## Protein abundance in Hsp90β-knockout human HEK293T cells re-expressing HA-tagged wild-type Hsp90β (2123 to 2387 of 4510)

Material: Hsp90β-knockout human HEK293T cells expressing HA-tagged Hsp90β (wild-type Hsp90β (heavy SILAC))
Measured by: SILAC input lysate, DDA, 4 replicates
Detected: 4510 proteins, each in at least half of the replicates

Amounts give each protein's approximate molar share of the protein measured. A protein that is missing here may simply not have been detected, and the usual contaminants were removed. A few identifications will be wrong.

Cytoplasmic FMR1-interacting protein 1 (CYFIP1): 30 ppm; Ribonuclease H2 subunit A (RNASEH2A): 30 ppm; RNA N(6)-adenosine-methyltransferase METTL16 (METTL16): 30 ppm; Actin-related protein 2/3 complex subunit 1B (ARPC1B): 30 ppm; Protein FAM118B (FAM118B): 30 ppm; N-terminal kinase-like protein (SCYL1): 30 ppm; E3 ubiquitin-protein ligase RBX1 (RBX1): 30 ppm, found in 3 of 4; Pyridoxal-dependent decarboxylase domain-containing protein 1 (PDXDC1): 30 ppm; Probable serine carboxypeptidase CPVL (CPVL): 30 ppm; Large ribosomal subunit protein mL45 (MRPL45): 30 ppm; EKC/KEOPS complex subunit TP53RK (TP53RK): 30 ppm.
G2/mitotic-specific cyclin-B1 (CCNB1): 30 ppm; Succinate-semialdehyde dehydrogenase, mitochondrial (ALDH5A1): 30 ppm; AP-2 complex subunit beta (AP2B1): 30 ppm; NADH dehydrogenase [ubiquinone] 1 beta subcomplex subunit 3 (NDUFB3): 30 ppm; cAMP-regulated phosphoprotein 19 (ARPP19): 30 ppm; DNA-directed RNA polymerase II subunit RPB11-a (POLR2J/POLR2J3/POLR2J2): 30 ppm; Coiled-coil-helix-coiled-coil-helix domain-containing protein 10, mitochondrial (CHCHD10): 30 ppm; Ribosome biogenesis protein WDR12 (WDR12): 30 ppm; ORM1-like protein 1 (ORMDL1/ORMDL2): 30 ppm; Ectonucleotide pyrophosphatase/phosphodiesterase family member 1 (ENPP1): 30 ppm; Ferritin light chain (FTL): 30 ppm.
Dynein axonemal assembly factor 5 (DNAAF5): 30 ppm; Endothelin-converting enzyme 1 (ECE1): 30 ppm; Proteasome assembly chaperone 4 (PSMG4): 30 ppm; Isovaleryl-CoA dehydrogenase, mitochondrial (IVD): 30 ppm; Glutaryl-CoA dehydrogenase, mitochondrial (GCDH): 30 ppm; Negative elongation factor A (NELFA): 30 ppm; Centromere/kinetochore protein zw10 homolog (ZW10): 30 ppm; Large ribosomal subunit protein mL39 (MRPL39): 29 ppm; Myeloid leukemia factor 2 (MLF2): 29 ppm; Secretory carrier-associated membrane protein 1 (SCAMP1): 29 ppm; Complex I assembly factor TIMMDC1, mitochondrial (TIMMDC1): 29 ppm.
Transcription factor A, mitochondrial (TFAM): 29 ppm; Ubiquitin-like protein 7 (UBL7): 29 ppm; Lysophosphatidylcholine acyltransferase 1 (LPCAT1): 29 ppm; Receptor-interacting serine/threonine-protein kinase 1 (RIPK1): 29 ppm; 5'-3' exonuclease PLD3 (PLD3): 29 ppm; Small glutamine-rich tetratricopeptide repeat-containing protein beta (SGTB): 29 ppm; RNA 3'-terminal phosphate cyclase (RTCA): 29 ppm; RNA polymerase II-associated protein 3 (RPAP3): 29 ppm; Nucleoporin Nup37 (NUP37): 29 ppm; Protein transport protein Sec61 subunit gamma (SEC61G): 29 ppm, found in 3 of 4; Solute carrier family 2, facilitated glucose transporter member 1 (SLC2A1): 29 ppm.
Proteasome inhibitor PI31 subunit (PSMF1): 29 ppm; 5'-3' exoribonuclease 2 (XRN2): 29 ppm; Developmentally-regulated GTP-binding protein 2 (DRG2): 29 ppm; Quinone oxidoreductase-like protein 1 (CRYZL1): 29 ppm; Lamin-B1 (LMNB1): 29 ppm; Transmembrane 9 superfamily member 2 (TM9SF2): 29 ppm; AP-3 complex subunit mu-1 (AP3M1): 29 ppm; Vacuolar ATPase assembly protein VMA22 (VMA22): 28 ppm; Zinc-regulated GTPase metalloprotein activator 1A (ZNG1A/ZNG1E/ZNG1C/…): 28 ppm; PDZ and LIM domain protein 3 (PDLIM3): 28 ppm; Negative elongation factor C/D (NELFCD): 28 ppm.
Bisphosphoglycerate mutase (BPGM): 28 ppm; GTP-binding protein 4 (GTPBP4): 28 ppm; CD2 antigen cytoplasmic tail-binding protein 2 (CD2BP2): 28 ppm; Transcription initiation factor IIE subunit beta (GTF2E2): 28 ppm; rRNA 2'-O-methyltransferase fibrillarin (FBL): 28 ppm; TP53-regulated inhibitor of apoptosis 1 (TRIAP1): 28 ppm; Protein flightless-1 homolog (FLII): 28 ppm; Plasma membrane calcium-transporting ATPase 1 (ATP2B1): 28 ppm; Microsomal glutathione S-transferase 2 (MGST2): 28 ppm; Importin-8 (IPO8): 28 ppm; COMM domain-containing protein 6 (COMMD6): 28 ppm.
Protein FAM98A (FAM98A): 28 ppm; Cyclin-dependent kinase 4 inhibitor C (CDKN2C): 28 ppm; GTP-binding protein 1 (GTPBP1): 28 ppm; Transforming acidic coiled-coil-containing protein 3 (TACC3): 28 ppm; Neurogranin (NRGN): 28 ppm; Poly(A) polymerase alpha (PAPOLA): 28 ppm; Striatin-3 (STRN3): 28 ppm; Insulin-like growth factor 2 mRNA-binding protein 2 (IGF2BP2): 28 ppm; Perilipin-2 (PLIN2): 28 ppm; Tudor and KH domain-containing protein (TDRKH): 28 ppm; Ran guanine nucleotide release factor (RANGRF): 28 ppm.
Protein transport protein Sec23B (SEC23B): 28 ppm; 28S rRNA (cytosine(4447)-C(5))-methyltransferase (NOP2): 28 ppm; Cation-independent mannose-6-phosphate receptor (IGF2R): 28 ppm; Inositol monophosphatase 1 (IMPA1): 28 ppm; Lysosomal alpha-glucosidase (GAA): 28 ppm; S-phase kinase-associated protein 2 (SKP2): 28 ppm; Retrotransposon Gag-like protein 8C (RTL8C/RTL8B): 28 ppm; Transmembrane protein 222 (TMEM222): 28 ppm; Prenylcysteine oxidase 1 (PCYOX1): 27 ppm; Putative E3 ubiquitin-protein ligase UBR7 (UBR7): 27 ppm; DNA primase large subunit (PRIM2): 27 ppm.
Serine/threonine-protein phosphatase PGAM5, mitochondrial (PGAM5): 27 ppm; DnaJ homolog subfamily C member 2 (DNAJC2): 27 ppm; E3 ubiquitin-protein ligase RNF113A (RNF113A): 27 ppm; Tumor susceptibility gene 101 protein (TSG101): 27 ppm; Thioredoxin-related transmembrane protein 4 (TMX4): 27 ppm; TBC1 domain family member 4 (TBC1D4): 27 ppm; Kinesin light chain 2 (KLC2): 27 ppm; NF-kappa-B essential modulator (IKBKG): 27 ppm; WD repeat-containing protein 54 (WDR54): 27 ppm; Retinoid-inducible serine carboxypeptidase (SCPEP1): 27 ppm; Adenosine 5'-monophosphoramidase HINT3 (HINT3): 27 ppm.
ARF GTPase-activating protein GIT1 (GIT1): 27 ppm; Hepatoma-derived growth factor-related protein 2 (HDGFL2): 27 ppm; WW domain-binding protein 11 (WBP11): 27 ppm; TGF-beta-activated kinase 1 and MAP3K7-binding protein 1 (TAB1): 27 ppm; Nicastrin (NCSTN): 27 ppm; Signal peptidase complex catalytic subunit SEC11C (SEC11C): 27 ppm; Acyl-coenzyme A diphosphatase NUDT19 (NUDT19): 26 ppm; Syntaxin-10 (STX10): 26 ppm; Beta-galactosidase (GLB1): 26 ppm; Charged multivesicular body protein 6 (CHMP6): 26 ppm; Protein Niban 2 (NIBAN2): 26 ppm.
Signal transducer and activator of transcription 3 (STAT3): 26 ppm; Histone deacetylase 1 (HDAC1): 26 ppm; Ataxin-7-like protein 3B (ATXN7L3B): 26 ppm; Drebrin (DBN1): 26 ppm; Histone chaperone ASF1B (ASF1B): 26 ppm; Deoxycytidine kinase (DCK): 26 ppm; Persulfide dioxygenase ETHE1, mitochondrial (ETHE1): 26 ppm; Torsin-1B (TOR1B): 26 ppm; Importin subunit alpha-5 (KPNA1): 26 ppm; ER membrane protein complex subunit 3 (EMC3): 26 ppm; Vesicle-associated membrane protein 7 (VAMP7): 26 ppm.
Cap-specific mRNA (nucleoside-2'-O-)-methyltransferase 1 (CMTR1): 26 ppm; ADP-dependent glucokinase (ADPGK): 26 ppm; Trans-3-hydroxy-L-proline dehydratase (L3HYPDH): 26 ppm; Ubiquitin carboxyl-terminal hydrolase 10 (USP10): 25 ppm; Lipoamide acyltransferase component of branched-chain alpha-keto acid dehydrogenase complex, mitochondrial (DBT): 25 ppm; Galectin-3 (LGALS3): 25 ppm; Ribosomal L1 domain-containing protein 1 (RSL1D1): 25 ppm; Inositol-tetrakisphosphate 1-kinase (ITPK1): 25 ppm; Chromatin accessibility complex protein 1 (CHRAC1): 25 ppm; RNA-binding protein NOB1 (NOB1): 25 ppm; Ferrochelatase, mitochondrial (FECH): 25 ppm.
Small ribosomal subunit protein mS26 (MRPS26): 25 ppm; Selenoprotein M (SELENOM): 25 ppm; Molybdopterin synthase catalytic subunit (MOCS2): 25 ppm; ADP-ribosylation factor GTPase-activating protein 2 (ARFGAP2): 25 ppm; Protein Hook homolog 3 (HOOK3): 25 ppm; Squalene synthase (FDFT1): 25 ppm; FMR1-interacting protein NUFIP2 (NUFIP2): 25 ppm; N-alpha-acetyltransferase 20 (NAA20): 25 ppm; Transportin-3 (TNPO3): 25 ppm; Ras-related protein Rab-5B (RAB5B): 25 ppm; N(6)-adenosine-methyltransferase catalytic subunit METTL3 (METTL3): 25 ppm.
Phosphatidylinositol 5-phosphate 4-kinase type-2 alpha (PIP4K2A): 25 ppm; Inhibitor of nuclear factor kappa-B kinase-interacting protein (IKBIP): 25 ppm; (E3-independent) E2 ubiquitin-conjugating enzyme (UBE2O): 24 ppm; Partner of Y14 and mago (PYM1): 24 ppm; PCNA-associated factor (PCLAF): 24 ppm; UDP-glucose 4-epimerase (GALE): 24 ppm; Magnesium-dependent phosphatase 1 (MDP1): 24 ppm; 60S ribosomal export protein NMD3 (NMD3): 24 ppm; Branched-chain-amino-acid aminotransferase, mitochondrial (BCAT2): 24 ppm; Glycine dehydrogenase (decarboxylating), mitochondrial (GLDC): 24 ppm; Mannose-1-phosphate guanylyltransferase regulatory subunit alpha (GMPPA): 24 ppm.
RNA ligase 1 (RLIG1): 24 ppm; Syntaxin-binding protein 1 (STXBP1): 24 ppm; Diphosphomevalonate decarboxylase (MVD): 24 ppm; Microtubule-associated protein 1S (MAP1S): 24 ppm; Protein lin-7 homolog A (LIN7A): 24 ppm; Ceroid-lipofuscinosis neuronal protein 6 (CLN6): 24 ppm; Neurochondrin (NCDN): 24 ppm; Multiple inositol polyphosphate phosphatase 1 (MINPP1): 24 ppm; WD repeat-containing protein 44 (WDR44): 24 ppm; AP-3 complex subunit beta-1 (AP3B1): 24 ppm; Aspartyl aminopeptidase (DNPEP): 24 ppm.
Ubiquitin-conjugating enzyme E2 Q1 (UBE2Q1): 24 ppm; Ubiquitin-conjugating enzyme E2 J1 (UBE2J1): 24 ppm; Serine hydrolase BPHL (BPHL): 24 ppm; Survival motor neuron protein (SMN1): 24 ppm; Large ribosomal subunit protein bL32m (MRPL32): 24 ppm; Prostaglandin reductase 2 (PTGR2): 23 ppm; mRNA-decapping enzyme 1A (DCP1A): 23 ppm; La-related protein 4 (LARP4): 23 ppm; Ubiquitin carboxyl-terminal hydrolase 15 (USP15): 23 ppm; Unconventional myosin-VI (MYO6): 23 ppm; Carboxypeptidase D (CPD): 23 ppm.
Proteasome maturation protein (POMP): 23 ppm; PITH domain-containing protein 1 (PITHD1): 23 ppm; Dynactin subunit 6 (DCTN6): 23 ppm; Protein misato homolog 1 (MSTO1): 23 ppm; NAD-capped RNA hydrolase NUDT12 (NUDT12): 23 ppm; Vacuolar protein sorting-associated protein 45 (VPS45): 23 ppm; Galectin-1 (LGALS1): 23 ppm; UBX domain-containing protein 4 (UBXN4): 23 ppm; ADP-ribose glycohydrolase MACROD1 (MACROD1): 23 ppm; Serine/threonine-protein kinase Nek7 (NEK7): 23 ppm; F-box-like/WD repeat-containing protein TBL1XR1 (TBL1XR1): 23 ppm.
UDP-N-acetylglucosamine--peptide N-acetylglucosaminyltransferase 110 kDa subunit (OGT): 23 ppm; Small ribosomal subunit protein mS40 (MRPS18B): 23 ppm; Fumarylacetoacetase (FAH): 23 ppm; DNA repair protein RAD50 (RAD50): 23 ppm; Mitochondrial genome maintenance exonuclease 1 (MGME1): 23 ppm; Phosphomannomutase 2 (PMM2): 23 ppm; LIMS1: 23 ppm; Hexokinase-2 (HK2): 23 ppm; Disks large homolog 1 (DLG1): 23 ppm; Interferon-induced, double-stranded RNA-activated protein kinase (EIF2AK2): 23 ppm; Lipid scramblase CLPTM1L (CLPTM1L): 23 ppm.
Protein AAR2 homolog (AAR2): 22 ppm; Golgi-specific brefeldin A-resistance guanine nucleotide exchange factor 1 (GBF1): 22 ppm; Alpha-aminoadipic semialdehyde synthase, mitochondrial (AASS): 22 ppm; WW domain-containing adapter protein with coiled-coil (WAC): 22 ppm; Glomulin (GLMN): 22 ppm; Cell cycle control protein 50A (TMEM30A): 22 ppm; Mitochondrial pyruvate carrier 2 (MPC2): 22 ppm; Elongator complex protein 1 (ELP1): 22 ppm; DNA replication complex GINS protein PSF1 (GINS1): 22 ppm; Dehydrogenase/reductase SDR family member 4 (DHRS4/DHRS4L2): 22 ppm; Lys-63-specific deubiquitinase BRCC36 (BRCC3): 22 ppm.
Coiled-coil domain-containing protein 43 (CCDC43): 22 ppm; Very long chain fatty acid elongase 1 (ELOVL1): 22 ppm; Bystin (BYSL): 22 ppm; Centrosomal protein 43 (CEP43): 22 ppm; Cilia- and flagella-associated protein 36 (CFAP36): 22 ppm; Small nuclear ribonucleoprotein-associated protein N (SNRPN/SNRPB): 22 ppm; Polyadenylate-binding protein-interacting protein 1 (PAIP1): 22 ppm; Guanine nucleotide-binding protein G(i) subunit alpha-2 (GNAI2): 22 ppm; GRB10-interacting GYF protein 2 (GIGYF2): 22 ppm; Exosome complex component RRP40 (EXOSC3): 22 ppm; TBC1 domain family member 10B (TBC1D10B): 22 ppm.
2-hydroxyacyl-CoA lyase 2 (ILVBL): 22 ppm; Small integral membrane protein 12 (SMIM12): 22 ppm; Cytokine receptor-like factor 3 (CRLF3): 22 ppm; Calcineurin B homologous protein 1 (CHP1): 22 ppm; 5'-AMP-activated protein kinase catalytic subunit alpha-1 (PRKAA1): 22 ppm; Serine/threonine-protein phosphatase PP1-gamma catalytic subunit (PPP1CC): 22 ppm; Importin-9 (IPO9): 22 ppm; DNA mismatch repair protein Msh6 (MSH6): 22 ppm; Cysteine protease ATG4B (ATG4B): 22 ppm; TLE family member 5 (TLE5): 22 ppm; Dolichol-phosphate mannosyltransferase subunit 1 (DPM1): 22 ppm.
E3 ubiquitin-protein ligase RNF114 (RNF114): 22 ppm; 1-phosphatidylinositol 4,5-bisphosphate phosphodiesterase gamma-1 (PLCG1): 22 ppm; Procollagen-lysine,2-oxoglutarate 5-dioxygenase 1 (PLOD1): 22 ppm; UPF0449 protein C19orf25 (C19orf25): 22 ppm; Type-1 angiotensin II receptor-associated protein (AGTRAP): 22 ppm; Peptidyl-prolyl cis-trans isomerase FKBP14 (FKBP14): 22 ppm; Uncharacterized protein C1orf50 (C1orf50): 22 ppm; E3 ubiquitin-protein ligase Midline-1 (MID1): 22 ppm; Vasodilator-stimulated phosphoprotein (VASP): 22 ppm; Switch-associated protein 70 (SWAP70): 21 ppm; Ubiquitin carboxyl-terminal hydrolase 22 (USP22): 21 ppm.
Mitochondrial intermembrane space import and assembly protein 40 (CHCHD4): 21 ppm; Alpha- and gamma-adaptin-binding protein p34 (AAGAB): 21 ppm; Oxysterol-binding protein 1 (OSBP): 21 ppm; Structural maintenance of chromosomes protein 1A (SMC1A): 21 ppm; Estradiol 17-beta-dehydrogenase 11 (HSD17B11): 21 ppm; Selenocysteine lyase (SCLY): 21 ppm; Iron-sulfur cluster transfer protein NUBPL (NUBPL): 21 ppm; Male-enhanced antigen 1 (MEA1): 21 ppm; Ubiquinol-cytochrome c reductase complex assembly factor 2 (UQCC2): 21 ppm; 2-oxoadipate dehydrogenase complex component E1 (DHTKD1): 21 ppm; U5 small nuclear ribonucleoprotein TSSC4 (TSSC4): 21 ppm.
Protein unc-45 homolog A (UNC45A): 21 ppm; Arpin (ARPIN): 21 ppm; Parafibromin (CDC73): 21 ppm; Protein AF1q (MLLT11): 21 ppm; Interferon regulatory factor 3 (IRF3): 21 ppm; Actin-binding protein WASF1 (WASF1): 21 ppm; SRSF protein kinase 1 (SRPK1): 21 ppm; Golgi to ER traffic protein 4 homolog (GET4): 21 ppm; Adenosine deaminase (ADA): 21 ppm; Notchless protein homolog 1 (NLE1): 21 ppm; Inositol polyphosphate 1-phosphatase (INPP1): 21 ppm.
Beta-catenin-like protein 1 (CTNNBL1): 21 ppm.